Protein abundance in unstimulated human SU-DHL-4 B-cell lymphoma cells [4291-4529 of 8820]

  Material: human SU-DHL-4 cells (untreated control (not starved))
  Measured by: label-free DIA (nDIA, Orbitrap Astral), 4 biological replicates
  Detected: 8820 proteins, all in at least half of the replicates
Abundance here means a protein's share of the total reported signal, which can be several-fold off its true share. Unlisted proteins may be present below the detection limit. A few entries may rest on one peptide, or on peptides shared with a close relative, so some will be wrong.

CAND2 (Cullin-associated NEDD8-dissociated protein 2): 23 ppm; WWP1 (NEDD4-like E3 ubiquitin-protein ligase WWP1): 23 ppm; ATF7 (Cyclic AMP-dependent transcription factor ATF-7): 23 ppm; PHKA2 (Phosphorylase b kinase regulatory subunit alpha, liver isoform): 23 ppm; NSUN4 (5-cytosine rRNA methyltransferase NSUN4): 23 ppm; RIPOR1 (Rho family-interacting cell polarization regulator 1): 23 ppm; BRD2 (Bromodomain-containing protein 2): 23 ppm; TYMP (Thymidine phosphorylase): 23 ppm; SLC30A5 (Proton-coupled zinc antiporter SLC30A5): 22 ppm; HMBS (Porphobilinogen deaminase): 22 ppm; BRAF (Serine/threonine-protein kinase B-raf): 22 ppm; TRAPPC12 (Trafficking protein particle complex subunit 12): 22 ppm; EP400 (E1A-binding protein p400): 22 ppm; RAI1 (Retinoic acid-induced protein 1): 22 ppm; ACBD5 (Acyl-CoA-binding domain-containing protein 5): 22 ppm; XPNPEP3 (Xaa-Pro aminopeptidase 3): 22 ppm; EEPD1 (Endonuclease/exonuclease/phosphatase family domain-containing protein 1): 22 ppm; EIF4E2 (Eukaryotic translation initiation factor 4E type 2): 22 ppm; DSN1 (Kinetochore-associated protein DSN1 homolog): 22 ppm; SCAF1 (Splicing factor, arginine/serine-rich 19): 22 ppm; MRPS30 (Large ribosomal subunit protein mL65): 22 ppm; APOBEC3F (DNA dC->dU-editing enzyme APOBEC-3F): 22 ppm; H1-0 (Histone H1.0): 22 ppm, seen in 2 of 4; PHKB (Phosphorylase b kinase regulatory subunit beta): 22 ppm; RILPL1 (RILP-like protein 1): 22 ppm; NAT14 (Probable N-acetyltransferase 14): 22 ppm; WDFY1 (WD repeat and FYVE domain-containing protein 1): 22 ppm; PTPRA (Receptor-type tyrosine-protein phosphatase alpha): 22 ppm; AMDHD2 (N-acetylglucosamine-6-phosphate deacetylase): 22 ppm; EHMT1 (Histone-lysine N-methyltransferase EHMT1): 22 ppm.
LRRC8C (Volume-regulated anion channel subunit LRRC8C): 22 ppm; AIDA (Axin interactor, dorsalization-associated protein): 22 ppm; IKBIP (Inhibitor of nuclear factor kappa-B kinase-interacting protein): 22 ppm; GNG5 (Guanine nucleotide-binding protein G(I)/G(S)/G(O) subunit gamma-5): 22 ppm; POLG2 (DNA polymerase subunit gamma-2): 22 ppm; MTHFSD (Methenyltetrahydrofolate synthase domain-containing protein): 22 ppm; PARP4 (Protein mono-ADP-ribosyltransferase PARP4): 22 ppm; LRRC20 (Leucine-rich repeat-containing protein 20): 22 ppm; SPTB (Spectrin beta chain, erythrocytic): 22 ppm, seen in 3 of 4; FASTKD2 (FAST kinase domain-containing protein 2, mitochondrial): 22 ppm; DCAF8 (DDB1- and CUL4-associated factor 8): 22 ppm; PARL (Presenilin-associated rhomboid-like protein, mitochondrial): 22 ppm; MED30 (Mediator of RNA polymerase II transcription subunit 30): 22 ppm; ATP11B (Phospholipid-transporting ATPase IF): 22 ppm; TMEM256 (Transmembrane protein 256): 22 ppm; MDP1 (Magnesium-dependent phosphatase 1): 22 ppm; LRPAP1 (Alpha-2-macroglobulin receptor-associated protein): 22 ppm; DHRS2 (Dehydrogenase/reductase SDR family member 2, mitochondrial): 22 ppm; NSD2 (Histone-lysine N-methyltransferase NSD2): 22 ppm; C3 (Complement C3): 22 ppm; MED22 (Mediator of RNA polymerase II transcription subunit 22): 22 ppm; AHCYL2 (Adenosylhomocysteinase 3): 22 ppm; TIMMDC1 (Complex I assembly factor TIMMDC1, mitochondrial): 22 ppm; NISCH (Nischarin): 22 ppm; BIN3 (Bridging integrator 3): 22 ppm; RAB4A (Ras-related protein Rab-4A): 22 ppm; ALG1 (Chitobiosyldiphosphodolichol beta-mannosyltransferase): 22 ppm; PHC2 (Polyhomeotic-like protein 2): 22 ppm; ITPR1 (Inositol 1,4,5-trisphosphate-gated calcium channel ITPR1): 22 ppm; NVL (Nuclear valosin-containing protein-like): 22 ppm.
ARRB2 (Beta-arrestin-2): 22 ppm; GFM2 (Ribosome-releasing factor 2, mitochondrial): 22 ppm; JMJD1C (Probable JmjC domain-containing histone demethylation protein 2C): 22 ppm; TFDP1 (Transcription factor Dp-1): 22 ppm; CHEK1 (Serine/threonine-protein kinase Chk1): 22 ppm; CD59 (CD59 glycoprotein): 22 ppm; YTHDF1 (YTH domain-containing family protein 1): 22 ppm; DPY19L1 (Protein C-mannosyl-transferase DPY19L1): 22 ppm; ZMIZ2 (Zinc finger MIZ domain-containing protein 2): 22 ppm; MCM3AP (Germinal-center associated nuclear protein): 22 ppm; RIOX2 (Ribosomal oxygenase 2): 22 ppm; TMEM243 (Transmembrane protein 243): 22 ppm; RUSF1 (RUS family member 1): 22 ppm; GXYLT1 (Glucoside xylosyltransferase 1): 22 ppm; USP28 (Ubiquitin carboxyl-terminal hydrolase 28): 22 ppm; MRPL54 (Large ribosomal subunit protein mL54): 22 ppm; PTPRS (Receptor-type tyrosine-protein phosphatase S): 22 ppm; TRIM32 (E3 ubiquitin-protein ligase TRIM32): 22 ppm; MYO1B (Unconventional myosin-Ib): 22 ppm; MFSD10 (Major facilitator superfamily domain-containing protein 10): 22 ppm; GTF2H2 (General transcription factor IIH subunit 2): 22 ppm; ABCB1 (ATP-dependent translocase ABCB1): 22 ppm; ERAL1 (GTPase Era, mitochondrial): 22 ppm; MIS12 (Protein MIS12 homolog): 22 ppm; PRCC (Proline-rich protein PRCC): 22 ppm; OGFOD1 (Prolyl 3-hydroxylase OGFOD1): 22 ppm; TOP3B (DNA topoisomerase 3-beta-1): 22 ppm; USF2 (Upstream stimulatory factor 2): 22 ppm; VPS50 (Syndetin): 22 ppm; AMPD3 (AMP deaminase 3): 22 ppm.
TRIP4 (Activating signal cointegrator 1): 22 ppm; UQCRH (Cytochrome b-c1 complex subunit 6, mitochondrial): 22 ppm; UBE2T (Ubiquitin-conjugating enzyme E2 T): 22 ppm; GPATCH8 (G patch domain-containing protein 8): 22 ppm; ST6GAL1 (Beta-galactoside alpha-2,6-sialyltransferase 1): 22 ppm; PIP4K2C (Phosphatidylinositol 5-phosphate 4-kinase type-2 gamma): 22 ppm; CARD11 (Caspase recruitment domain-containing protein 11): 22 ppm; EZH2 (Histone-lysine N-methyltransferase EZH2): 22 ppm; KIF3A (Kinesin-like protein KIF3A): 21 ppm; CHD1 (Chromodomain-helicase-DNA-binding protein 1): 21 ppm; LIG4 (DNA ligase 4): 21 ppm; AURKC (Aurora kinase C): 21 ppm; CYHR1 (Cysteine and histidine-rich protein 1): 21 ppm; BRPF1 (Peregrin): 21 ppm; SFXN2 (Sideroflexin-2): 21 ppm; NFKBIE (NF-kappa-B inhibitor epsilon): 21 ppm; MED17 (Mediator of RNA polymerase II transcription subunit 17): 21 ppm; PRKD3 (Serine/threonine-protein kinase D3): 21 ppm; ZCRB1 (Zinc finger CCHC-type and RNA-binding motif-containing protein 1): 21 ppm; MIDEAS (Mitotic deacetylase-associated SANT domain protein): 21 ppm; PARD6G (Partitioning defective 6 homolog gamma): 21 ppm; TXNIP (Thioredoxin-interacting protein): 21 ppm; CYB561A3 (Lysosomal membrane ascorbate-dependent ferrireductase CYB561A3): 21 ppm; CRTC2 (CREB-regulated transcription coactivator 2): 21 ppm; GNB1L (Guanine nucleotide-binding protein subunit beta-like protein 1): 21 ppm; RGS11 (Regulator of G-protein signaling 11): 21 ppm; SMAP (Small acidic protein): 21 ppm; UBAP1 (Ubiquitin-associated protein 1): 21 ppm; MED13L (Mediator of RNA polymerase II transcription subunit 13-like): 21 ppm; ADNP2 (Activity-dependent neuroprotector homeobox protein 2): 21 ppm.
UBE2C (Ubiquitin-conjugating enzyme E2 C): 21 ppm; MAPKAPK3 (MAP kinase-activated protein kinase 3): 21 ppm; ATP11C (Phospholipid-transporting ATPase IG): 21 ppm; CHEK2 (Serine/threonine-protein kinase Chk2): 21 ppm; SETD2 (Histone-lysine N-methyltransferase SETD2): 21 ppm; BAZ2A (Bromodomain adjacent to zinc finger domain protein 2A): 21 ppm; KBTBD11 (Kelch repeat and BTB domain-containing protein 11): 21 ppm; SMAD4 (Mothers against decapentaplegic homolog 4): 21 ppm; TCP11L1 (T-complex protein 11-like protein 1): 21 ppm; CNNM4 (Metal transporter CNNM4): 21 ppm; PTGS1 (Prostaglandin G/H synthase 1): 21 ppm; TRIM21 (E3 ubiquitin-protein ligase TRIM21): 21 ppm; PHACTR4 (Phosphatase and actin regulator 4): 21 ppm; RAB13 (Ras-related protein Rab-13): 21 ppm, seen in 3 of 4; CYB561D2 (Transmembrane reductase CYB561D2): 21 ppm; NADSYN1 (Glutamine-dependent NAD(+) synthetase): 21 ppm; COA4 (Cytochrome c oxidase assembly factor 4 homolog, mitochondrial): 21 ppm; EXOC5 (Exocyst complex component 5): 21 ppm; PPP6R2 (Serine/threonine-protein phosphatase 6 regulatory subunit 2): 21 ppm; AKT1S1 (Proline-rich AKT1 substrate 1): 21 ppm; KDM4B (Lysine-specific demethylase 4B): 21 ppm; TM7SF2 (Delta(14)-sterol reductase TM7SF2): 21 ppm; FNTB (Protein farnesyltransferase subunit beta): 21 ppm; ELL (RNA polymerase II elongation factor ELL): 21 ppm; METTL2B (tRNA N(3)-cytidine methyltransferase METTL2B): 21 ppm; DNTTIP1 (Deoxynucleotidyltransferase terminal-interacting protein 1): 21 ppm; ACOT9 (Acyl-coenzyme A thioesterase 9, mitochondrial): 21 ppm; TRADD (Tumor necrosis factor receptor type 1-associated DEATH domain protein): 21 ppm; DHX33 (ATP-dependent RNA helicase DHX33): 21 ppm; TOLLIP (Toll-interacting protein): 21 ppm.
POLR2M (DNA-directed RNA polymerase II subunit GRINL1A): 21 ppm; SASS6 (Spindle assembly abnormal protein 6 homolog): 21 ppm; RPS6KA4 (Ribosomal protein S6 kinase alpha-4): 21 ppm; SLC39A14 (Metal cation symporter ZIP14): 21 ppm; SYNE3 (Nesprin-3): 21 ppm; RABAC1 (Prenylated Rab acceptor protein 1): 21 ppm; HLA-DMB (HLA class II histocompatibility antigen, DM beta chain): 21 ppm; PTPRD (Receptor-type tyrosine-protein phosphatase delta): 21 ppm; STRN4 (Striatin-4): 21 ppm; PHKA1 (Phosphorylase b kinase regulatory subunit alpha, skeletal muscle isoform): 21 ppm; IFITM2 (Interferon-induced transmembrane protein 2): 21 ppm; MICALL1 (MICAL-like protein 1): 21 ppm; AAGAB (Alpha- and gamma-adaptin-binding protein p34): 21 ppm; BOLA3 (BolA-like protein 3): 21 ppm; TRIM38 (E3 ubiquitin-protein ligase TRIM38): 21 ppm; ACSL5 (Long-chain-fatty-acid--CoA ligase 5): 21 ppm; PBXIP1 (Pre-B-cell leukemia transcription factor-interacting protein 1): 21 ppm; TIMM10B (Mitochondrial import inner membrane translocase subunit Tim10 B): 21 ppm; NOP53 (Ribosome biogenesis protein NOP53): 21 ppm; TAF4 (Transcription initiation factor TFIID subunit 4): 21 ppm; EPB41L1 (Band 4.1-like protein 1): 21 ppm; ALG9 (Alpha-1,2-mannosyltransferase ALG9): 21 ppm; EIF1AX (Eukaryotic translation initiation factor 1A, X-chromosomal): 21 ppm; NUDT16 (U8 snoRNA-decapping enzyme): 21 ppm; NDUFC1 (NADH dehydrogenase [ubiquinone] 1 subunit C1, mitochondrial): 21 ppm; FCSK (L-fucose kinase): 21 ppm; TAF6 (Transcription initiation factor TFIID subunit 6): 21 ppm; SDF2 (Stromal cell-derived factor 2): 21 ppm; TUSC3 (Dolichyl-diphosphooligosaccharide--protein glycosyltransferase subunit TUSC3): 21 ppm; KLF6 (Krueppel-like factor 6): 21 ppm.
CDC45 (Cell division control protein 45 homolog): 21 ppm; CLIP2 (CAP-Gly domain-containing linker protein 2): 21 ppm; NBEAL2 (Neurobeachin-like protein 2): 21 ppm; YJU2 (Splicing factor YJU2): 21 ppm; TMED1 (Transmembrane emp24 domain-containing protein 1): 21 ppm; SGPP1 (Sphingosine-1-phosphate phosphatase 1): 21 ppm; UBP1 (Upstream-binding protein 1): 21 ppm; DUS2 (tRNA-dihydrouridine(20) synthase [NAD(P)+]-like): 21 ppm; HMGN2 (Non-histone chromosomal protein HMG-17): 21 ppm; RNF31 (E3 ubiquitin-protein ligase RNF31): 21 ppm; HSP90AA4P (Putative heat shock protein HSP 90-alpha A4): 21 ppm; NTHL1 (Endonuclease III-like protein 1): 21 ppm; NUDT10 (Diphosphoinositol polyphosphate phosphohydrolase 3-alpha): 21 ppm; C1D (Nuclear nucleic acid-binding protein C1D): 21 ppm; ADGRE5 (Adhesion G protein-coupled receptor E5): 21 ppm; MOB4 (MOB-like protein phocein): 21 ppm; LACTB (Serine beta-lactamase-like protein LACTB, mitochondrial): 20 ppm; RAD18 (E3 ubiquitin-protein ligase RAD18): 20 ppm; WDR81 (WD repeat-containing protein 81): 20 ppm; DCP2 (m7GpppN-mRNA hydrolase): 20 ppm; PISD (Phosphatidylserine decarboxylase proenzyme, mitochondrial): 20 ppm; TNFAIP8 (Tumor necrosis factor alpha-induced protein 8): 20 ppm; PNPLA6 (Patatin-like phospholipase domain-containing protein 6): 20 ppm; MRTFA (Myocardin-related transcription factor A): 20 ppm; UBE2A (Ubiquitin-conjugating enzyme E2 A): 20 ppm; TTC5 (Tetratricopeptide repeat protein 5): 20 ppm; RPP40 (Ribonuclease P protein subunit p40): 20 ppm; EIF4ENIF1 (Eukaryotic translation initiation factor 4E transporter): 20 ppm; HACD2 (Very-long-chain (3R)-3-hydroxyacyl-CoA dehydratase 2): 20 ppm; MAPK4 (Mitogen-activated protein kinase 4): 20 ppm.
ELOA (Elongin-A): 20 ppm; TMEM126B (Complex I assembly factor TMEM126B, mitochondrial): 20 ppm; ARL5A (ADP-ribosylation factor-like protein 5A): 20 ppm; HAUS5 (HAUS augmin-like complex subunit 5): 20 ppm; INTS9 (Integrator complex subunit 9): 20 ppm; NUDT9 (ADP-ribose pyrophosphatase, mitochondrial): 20 ppm; GTPBP10 (GTP-binding protein 10): 20 ppm; ITCH (E3 ubiquitin-protein ligase Itchy homolog): 20 ppm; SH3GL2 (Endophilin-A1): 20 ppm; SMAD5 (Mothers against decapentaplegic homolog 5): 20 ppm; MALT1 (Mucosa-associated lymphoid tissue lymphoma translocation protein 1): 20 ppm; HNRNPLL (Heterogeneous nuclear ribonucleoprotein L-like): 20 ppm; EPN2 (Epsin-2): 20 ppm; CDC123 (Translation initiation factor eIF2 assembly protein): 20 ppm; LRCH1 (Leucine-rich repeat and calponin homology domain-containing protein 1): 20 ppm; NR2C2AP (Nuclear receptor 2C2-associated protein): 20 ppm; TRIM4 (E3 ubiquitin-protein ligase TRIM4): 20 ppm; FNBP1 (Formin-binding protein 1): 20 ppm; EP300 (Histone acetyltransferase p300): 20 ppm; PEX16 (Peroxisomal membrane protein PEX16): 20 ppm; FBXO3 (F-box only protein 3): 20 ppm; ARHGAP25 (Rho GTPase-activating protein 25): 20 ppm; RB1CC1 (RB1-inducible coiled-coil protein 1): 20 ppm; IGSF8 (Immunoglobulin superfamily member 8): 20 ppm; SMARCAD1 (SWI/SNF-related matrix-associated actin-dependent regulator of chromatin subfamily A containing DEAD/H box 1): 20 ppm; BAG1 (BAG family molecular chaperone regulator 1): 20 ppm; RSBN1 (Lysine-specific demethylase 9): 20 ppm; CCM2 (Cerebral cavernous malformations 2 protein): 20 ppm; BLOC1S2 (Biogenesis of lysosome-related organelles complex 1 subunit 2): 20 ppm.